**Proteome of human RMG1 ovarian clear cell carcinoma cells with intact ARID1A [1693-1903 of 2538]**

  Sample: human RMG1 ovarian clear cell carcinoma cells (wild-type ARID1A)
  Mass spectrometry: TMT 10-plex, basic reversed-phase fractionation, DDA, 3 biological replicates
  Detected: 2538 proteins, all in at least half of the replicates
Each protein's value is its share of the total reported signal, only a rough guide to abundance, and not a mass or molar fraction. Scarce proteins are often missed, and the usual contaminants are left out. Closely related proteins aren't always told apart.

1693. PDLIM7 – PDZ and LIM domain protein 7 [Q9NR12]	74 ppm
1694. PAAF1 – Proteasomal ATPase-associated factor 1 [Q9BRP4]	74 ppm
1695. GOLGA2 – Golgin subfamily A member 2 [Q08379]	74 ppm
1696. GPT2 – Alanine aminotransferase 2 [Q8TD30]	74 ppm
1697. MRPL11 – Large ribosomal subunit protein uL11m [Q9Y3B7]	74 ppm
1698. AHCYL1/AHCYL2 – S-adenosylhomocysteine hydrolase-like protein 1 [O43865]	74 ppm
1699. PPME1 – Protein phosphatase methylesterase 1 [Q9Y570]	73 ppm
1700. NUP160 – Nuclear pore complex protein Nup160 [Q12769]	73 ppm
1701. CHCHD6 – MICOS complex subunit MIC25 [Q9BRQ6]	73 ppm
1702. TBL2 – Transducin beta-like protein 2 [Q9Y4P3]	73 ppm
1703. DFFA – DNA fragmentation factor subunit alpha [O00273]	73 ppm
1704. MICOS13 – MICOS complex subunit MIC13 [Q5XKP0]	73 ppm
1705. GIT2 – ARF GTPase-activating protein GIT2 [Q14161]	73 ppm
1706. FAM50A – Protein FAM50A [Q14320]	73 ppm
1707. GCLC – Glutamate--cysteine ligase catalytic subunit [P48506]	73 ppm
1708. VPS29 – Vacuolar protein sorting-associated protein 29 [Q9UBQ0]	73 ppm
1709. AFDN – Afadin [P55196]	73 ppm
1710. UBQLN1 – Ubiquilin-1 [Q9UMX0]	73 ppm
1711. LIG1 – DNA ligase 1 [P18858]	72 ppm
1712. CLCN7 – H(+)/Cl(-) exchange transporter 7 [P51798]	72 ppm
1713. PQBP1 – Polyglutamine-binding protein 1 [O60828]	72 ppm
1714. CRELD1 – Protein disulfide isomerase CRELD1 [Q96HD1]	72 ppm
1715. MRPL23 – Large ribosomal subunit protein uL23m [Q16540]	72 ppm
1716. CD46 – Membrane cofactor protein [P15529]	72 ppm
1717. PSMD12 – 26S proteasome non-ATPase regulatory subunit 12 [O00232]	72 ppm
1718. SNX27 – Sorting nexin-27 [Q96L92]	72 ppm
1719. LPCAT1 – Lysophosphatidylcholine acyltransferase 1 [Q8NF37]	72 ppm
1720. LIG3 – DNA ligase 3 [P49916]	72 ppm
1721. PPP1R9B – Neurabin-2 [Q96SB3]	71 ppm
1722. HACD3 – Very-long-chain (3R)-3-hydroxyacyl-CoA dehydratase 3 [Q9P035]	71 ppm
1723. KPNA1 – Importin subunit alpha-5 [P52294]	71 ppm
1724. XPNPEP3 – Xaa-Pro aminopeptidase 3 [Q9NQH7]	71 ppm
1725. MSH6 – DNA mismatch repair protein Msh6 [P52701]	71 ppm
1726. TACC1 – Transforming acidic coiled-coil-containing protein 1 [O75410]	71 ppm
1727. GPX4 – Phospholipid hydroperoxide glutathione peroxidase GPX4 [P36969]	71 ppm
1728. GHDC – GH3 domain-containing protein [Q8N2G8]	71 ppm
1729. NT5C2 – Cytosolic purine 5'-nucleotidase [P49902]	71 ppm
1730. P3H1 – Prolyl 3-hydroxylase 1 [Q32P28]	70 ppm
1731. NAA25 – N-alpha-acetyltransferase 25, NatB auxiliary subunit [Q14CX7]	70 ppm
1732. ATP5MK – ATP synthase F(0) complex subunit k, mitochondrial [Q96IX5]	70 ppm
1733. SLC38A1 – Sodium-coupled neutral amino acid symporter 1 [Q9H2H9]	70 ppm
1734. PRPSAP2 – Phosphoribosyl pyrophosphate synthase-associated protein 2 [O60256]	70 ppm
1735. NDUFA4 – Cytochrome c oxidase subunit NDUFA4 [O00483]	70 ppm
1736. CTNNB1 – Catenin beta-1 [P35222]	70 ppm
1737. FARP1 – FERM, ARHGEF and pleckstrin domain-containing protein 1 [Q9Y4F1]	70 ppm
1738. BAG3 – BAG family molecular chaperone regulator 3 [O95817]	70 ppm
1739. PLOD1 – Procollagen-lysine,2-oxoglutarate 5-dioxygenase 1 [Q02809]	70 ppm
1740. PAXX – Protein PAXX [Q9BUH6]	70 ppm
1741. MRPS26 – Small ribosomal subunit protein mS26 [Q9BYN8]	69 ppm
1742. ADNP – Activity-dependent neuroprotector homeobox protein [Q9H2P0]	69 ppm
1743. MBD2 – Methyl-CpG-binding domain protein 2 [Q9UBB5]	69 ppm
1744. DNM1L – Dynamin-1-like protein [O00429]	69 ppm
1745. URI1 – Unconventional prefoldin RPB5 interactor 1 [O94763]	69 ppm
1746. TXNDC17 – Thioredoxin domain-containing protein 17 [Q9BRA2]	69 ppm
1747. CALD1 – Caldesmon [Q05682]	69 ppm
1748. ARHGEF18 – Rho guanine nucleotide exchange factor 18 [Q6ZSZ5]	68 ppm
1749. MKI67 – Proliferation marker protein Ki-67 [P46013]	68 ppm
1750. AP1G1 – AP-1 complex subunit gamma-1 [O43747]	68 ppm
1751. RFC2 – Replication factor C subunit 2 [P35250]	68 ppm
1752. ATAD1 – Outer mitochondrial transmembrane helix translocase [Q8NBU5]	68 ppm
1753. PHYH – Phytanoyl-CoA dioxygenase, peroxisomal [O14832]	68 ppm
1754. PPCS – Phosphopantothenate--cysteine ligase [Q9HAB8]	68 ppm
1755. PEF1 – Peflin [Q9UBV8]	68 ppm
1756. NAA10 – N-alpha-acetyltransferase 10 [P41227]	67 ppm
1757. CPNE1 – Copine-1 [Q99829]	67 ppm
1758. REXO4 – RNA exonuclease 4 [Q9GZR2]	67 ppm
1759. LPP – Lipoma-preferred partner [Q93052]	66 ppm
1760. PLOD3 – Multifunctional procollagen lysine hydroxylase and glycosyltransferase LH3 [O60568]	66 ppm
1761. CCNK – Cyclin-K [O75909]	66 ppm
1762. ESYT2 – Extended synaptotagmin-2 [A0FGR8]	66 ppm
1763. PHRF1 – PHD and RING finger domain-containing protein 1 [Q9P1Y6]	66 ppm
1764. ACAD9 – Complex I assembly factor ACAD9, mitochondrial [Q9H845]	66 ppm
1765. CELF1/CELF2 – CUGBP Elav-like family member 1 [Q92879]	66 ppm
1766. DAP3 – Small ribosomal subunit protein mS29 [P51398]	66 ppm
1767. PDPR – Pyruvate dehydrogenase phosphatase regulatory subunit, mitochondrial [Q8NCN5]	66 ppm
1768. SORD – Sorbitol dehydrogenase [Q00796]	66 ppm
1769. PPP1R12A – Protein phosphatase 1 regulatory subunit 12A [O14974]	66 ppm
1770. TSFM – Elongation factor Ts, mitochondrial [P43897]	66 ppm
1771. TOR4A – Torsin-4A [Q9NXH8]	66 ppm
1772. GCDH – Glutaryl-CoA dehydrogenase, mitochondrial [Q92947]	66 ppm
1773. NNT – NAD(P) transhydrogenase, mitochondrial [Q13423]	66 ppm
1774. GPRC5C – G-protein coupled receptor family C group 5 member C [Q9NQ84]	65 ppm
1775. GNAQ/GNAZ/GNA14/… – Guanine nucleotide-binding protein G(q) subunit alpha [P50148]	65 ppm
1776. MFN2 – Mitofusin-2 [O95140]	65 ppm
1777. GATD3 – Glutamine amidotransferase-like class 1 domain-containing protein 3, mitochondrial [P0DPI2]	65 ppm
1778. POLDIP3 – Polymerase delta-interacting protein 3 [Q9BY77]	65 ppm
1779. LYAR – Cell growth-regulating nucleolar protein [Q9NX58]	64 ppm
1780. ENAH – Protein enabled homolog [Q8N8S7]	64 ppm
1781. TKFC – Triokinase/FMN cyclase [Q3LXA3]	64 ppm
1782. TSPO – Translocator protein [P30536]	64 ppm
1783. PREP – Prolyl endopeptidase [P48147]	64 ppm
1784. ARL6IP5 – PRA1 family protein 3 [O75915]	64 ppm
1785. OCIAD1 – OCIA domain-containing protein 1 [Q9NX40]	64 ppm
1786. CHP1 – Calcineurin B homologous protein 1 [Q99653]	64 ppm
1787. RAB14 – Ras-related protein Rab-14 [P61106]	64 ppm
1788. PTER – N-acetyltaurine hydrolase [Q96BW5]	64 ppm
1789. SRRM1 – Serine/arginine repetitive matrix protein 1 [Q8IYB3]	64 ppm
1790. PEX14 – Peroxisomal membrane protein PEX14 [O75381]	64 ppm
1791. PIGS – GPI-anchor transamidase component PIGS [Q96S52]	64 ppm
1792. DNAAF5 – Dynein axonemal assembly factor 5 [Q86Y56]	63 ppm
1793. RDH13 – Retinol dehydrogenase 13 [Q8NBN7]	63 ppm
1794. COPS8 – COP9 signalosome complex subunit 8 [Q99627]	63 ppm
1795. LAMB2 – Laminin subunit beta-2 [P55268]	63 ppm
1796. TSNAX – Translin-associated protein X [Q99598]	63 ppm
1797. TMEM126A – Transmembrane protein 126A [Q9H061]	63 ppm
1798. SCAF1 – Splicing factor, arginine/serine-rich 19 [Q9H7N4]	63 ppm
1799. TNPO1 – Transportin-1 [Q92973]	63 ppm
1800. CGN – Cingulin [Q9P2M7]	63 ppm
1801. DNAJC19 – Mitochondrial import inner membrane translocase subunit TIM14 [Q96DA6]	63 ppm
1802. RBM8A – RNA-binding protein 8A [Q9Y5S9]	63 ppm
1803. RCL1 – RNA 3'-terminal phosphate cyclase-like protein [Q9Y2P8]	63 ppm
1804. MRPL44 – Large ribosomal subunit protein mL44 [Q9H9J2]	62 ppm
1805. LMAN2L – VIP36-like protein [Q9H0V9]	62 ppm
1806. YTHDC1 – YTH domain-containing protein 1 [Q96MU7]	62 ppm
1807. CPM – Carboxypeptidase M [P14384]	62 ppm
1808. COL6A1 – Collagen alpha-1(VI) chain [P12109]	62 ppm
1809. FGF2 – Fibroblast growth factor 2 [P09038]	62 ppm
1810. EXOSC4 – Exosome complex component RRP41 [Q9NPD3]	62 ppm
1811. LEPROT – Leptin receptor gene-related protein [O15243]	62 ppm
1812. HERC4 – Probable E3 ubiquitin-protein ligase HERC4 [Q5GLZ8]	62 ppm
1813. LRPAP1 – Alpha-2-macroglobulin receptor-associated protein [P30533]	61 ppm
1814. MRPL15 – Large ribosomal subunit protein uL15m [Q9P015]	61 ppm
1815. GGCX – Vitamin K-dependent gamma-carboxylase [P38435]	61 ppm
1816. NUP107 – Nuclear pore complex protein Nup107 [P57740]	61 ppm
1817. DNAJA1 – DnaJ homolog subfamily A member 1 [P31689]	61 ppm
1818. GTF2I – General transcription factor II-I [P78347]	61 ppm
1819. POLR1B – DNA-directed RNA polymerase I subunit RPA2 [Q9H9Y6]	61 ppm
1820. CRYBG2 – Beta/gamma crystallin domain-containing protein 2 [Q8N1P7]	61 ppm
1821. SNRPE – Small nuclear ribonucleoprotein E [P62304]	61 ppm
1822. DBT – Lipoamide acyltransferase component of branched-chain alpha-keto acid dehydrogenase complex, mitochondrial [P11182]	61 ppm
1823. MGST1 – Microsomal glutathione S-transferase 1 [P10620]	61 ppm
1824. KLC4 – Kinesin light chain 4 [Q9NSK0]	61 ppm
1825. CSRP1 – Cysteine and glycine-rich protein 1 [P21291]	61 ppm
1826. PIGT – GPI-anchor transamidase component PIGT [Q969N2]	61 ppm
1827. PCMT1 – Protein-L-isoaspartate(D-aspartate) O-methyltransferase [P22061]	61 ppm
1828. NUP88 – Nuclear pore complex protein Nup88 [Q99567]	61 ppm
1829. SDF2 – Stromal cell-derived factor 2 [Q99470]	60 ppm
1830. PALLD – Palladin [Q8WX93]	60 ppm
1831. GMPPA – Mannose-1-phosphate guanylyltransferase regulatory subunit alpha [Q96IJ6]	60 ppm
1832. PARVA – Alpha-parvin [Q9NVD7]	60 ppm
1833. TMTC3 – Protein O-mannosyl-transferase TMTC3 [Q6ZXV5]	60 ppm
1834. NFKB2 – Nuclear factor NF-kappa-B p100 subunit [Q00653]	60 ppm
1835. IWS1 – Protein IWS1 homolog [Q96ST2]	60 ppm
1836. CPNE8 – Copine-8 [Q86YQ8]	60 ppm
1837. MVD – Diphosphomevalonate decarboxylase [P53602]	59 ppm
1838. ILK – Scaffold protein ILK [Q13418]	59 ppm
1839. CLASP1 – CLIP-associating protein 1 [Q7Z460]	59 ppm
1840. ACADS – Short-chain specific acyl-CoA dehydrogenase, mitochondrial [P16219]	59 ppm
1841. ZNF326 – DBIRD complex subunit ZNF326 [Q5BKZ1]	59 ppm
1842. ATP5F1D – ATP synthase F(1) complex subunit delta, mitochondrial [P30049]	59 ppm
1843. AAK1 – AP2-associated protein kinase 1 [Q2M2I8]	58 ppm
1844. MRPS22 – Small ribosomal subunit protein mS22 [P82650]	58 ppm
1845. XPO5 – Exportin-5 [Q9HAV4]	58 ppm
1846. NOL7 – U3 small nucleolar RNA-associated protein NOL7 [Q9UMY1]	58 ppm
1847. IMP3 – U3 small nucleolar ribonucleoprotein protein IMP3 [Q9NV31]	58 ppm
1848. YTHDF1 – YTH domain-containing family protein 1 [Q9BYJ9]	58 ppm
1849. VPS4A – Vacuolar protein sorting-associated protein 4A [Q9UN37]	58 ppm
1850. TCEA1 – Transcription elongation factor A protein 1 [P23193]	58 ppm
1851. AGO2 – Protein argonaute-2 [Q9UKV8]	58 ppm
1852. GATAD2B – Transcriptional repressor p66-beta [Q8WXI9]	58 ppm
1853. ZC3H11A/ZC3H11C – Zinc finger CCCH domain-containing protein 11A [O75152]	58 ppm
1854. GDI1 – Rab GDP dissociation inhibitor alpha [P31150]	57 ppm
1855. ABRAXAS2 – BRISC complex subunit Abraxas 2 [Q15018]	57 ppm
1856. CNOT1 – CCR4-NOT transcription complex subunit 1 [A5YKK6]	57 ppm
1857. VWA8 – von Willebrand factor A domain-containing protein 8 [A3KMH1]	57 ppm
1858. HSPBP1 – Hsp70-binding protein 1 [Q9NZL4]	57 ppm
1859. UBE2K – Ubiquitin-conjugating enzyme E2 K [P61086]	57 ppm
1860. BAIAP2L1 – BAR/IMD domain-containing adapter protein 2-like 1 [Q9UHR4]	57 ppm
1861. CD2AP – CD2-associated protein [Q9Y5K6]	57 ppm
1862. NSMCE1 – Non-structural maintenance of chromosomes element 1 homolog [Q8WV22]	57 ppm
1863. NAA50 – N-alpha-acetyltransferase 50 [Q9GZZ1]	56 ppm
1864. PAF1 – RNA polymerase II-associated factor 1 homolog [Q8N7H5]	56 ppm
1865. PRKAR1A/PRKAR1B – cAMP-dependent protein kinase type I-alpha regulatory subunit [P10644]	56 ppm
1866. PARD6B/PARD6A/PARD6G – Partitioning defective 6 homolog beta [Q9BYG5]	56 ppm
1867. FNBP1L – Formin-binding protein 1-like [Q5T0N5]	56 ppm
1868. C19orf47 – Uncharacterized protein C19orf47 [Q8N9M1]	56 ppm
1869. NUDCD1 – NudC domain-containing protein 1 [Q96RS6]	56 ppm
1870. FUNDC2 – FUN14 domain-containing protein 2 [Q9BWH2]	56 ppm
1871. SEC23B – Protein transport protein Sec23B [Q15437]	56 ppm
1872. SGPL1 – Sphingosine-1-phosphate lyase 1 [O95470]	56 ppm
1873. RER1 – Protein RER1 [O15258]	56 ppm
1874. GAR1 – H/ACA ribonucleoprotein complex subunit 1 [Q9NY12]	56 ppm
1875. RBM6 – RNA-binding protein 6 [P78332]	56 ppm
1876. TAP1 – Antigen peptide transporter 1 [Q03518]	56 ppm
1877. CGAS – Cyclic GMP-AMP synthase [Q8N884]	56 ppm
1878. ERAP1 – Endoplasmic reticulum aminopeptidase 1 [Q9NZ08]	55 ppm
1879. UBFD1 – Ubiquitin domain-containing protein UBFD1 [O14562]	55 ppm
1880. UFM1 – Ubiquitin-fold modifier 1 [P61960]	55 ppm
1881. SRC/YES1 – Proto-oncogene tyrosine-protein kinase Src [P12931]	55 ppm
1882. NHERF1 – Na(+)/H(+) exchange regulatory cofactor NHE-RF1 [O14745]	55 ppm
1883. METTL1 – tRNA (guanine-N(7)-)-methyltransferase [Q9UBP6]	55 ppm
1884. TP53I3 – Quinone oxidoreductase PIG3 [Q53FA7]	55 ppm
1885. SLC30A9 – Proton-coupled zinc antiporter SLC30A9, mitochondrial [Q6PML9]	55 ppm
1886. CHERP – Calcium homeostasis endoplasmic reticulum protein [Q8IWX8]	55 ppm
1887. ARGLU1 – Arginine and glutamate-rich protein 1 [Q9NWB6]	54 ppm
1888. HPS6 – BLOC-2 complex member HPS6 [Q86YV9]	54 ppm
1889. ACAD11 – Acyl-CoA dehydrogenase family member 11 [Q709F0]	54 ppm
1890. RNF149 – E3 ubiquitin-protein ligase RNF149 [Q8NC42]	54 ppm
1891. LSM14B – Protein LSM14 homolog B [Q9BX40]	54 ppm
1892. RBM28 – RNA-binding protein 28 [Q9NW13]	54 ppm
1893. ACOT13 – Acyl-coenzyme A thioesterase 13 [Q9NPJ3]	54 ppm
1894. SERPINB6 – Serpin B6 [P35237]	54 ppm
1895. RAB11FIP1 – Rab11 family-interacting protein 1 [Q6WKZ4]	54 ppm
1896. LRBA – Lipopolysaccharide-responsive and beige-like anchor protein [P50851]	54 ppm
1897. NFKB1 – Nuclear factor NF-kappa-B p105 subunit [P19838]	54 ppm
1898. CYC1 – Cytochrome c1, heme protein, mitochondrial [P08574]	54 ppm
1899. BCAS2 – Pre-mRNA-splicing factor SPF27 [O75934]	54 ppm
1900. LUC7L – Putative RNA-binding protein Luc7-like 1 [Q9NQ29]	54 ppm
1901. TOP2B – DNA topoisomerase 2-beta [Q02880]	54 ppm
1902. PARN – Poly(A)-specific ribonuclease PARN [O95453]	53 ppm
1903. ARFGAP1 – ADP-ribosylation factor GTPase-activating protein 1 [Q8N6T3]	53 ppm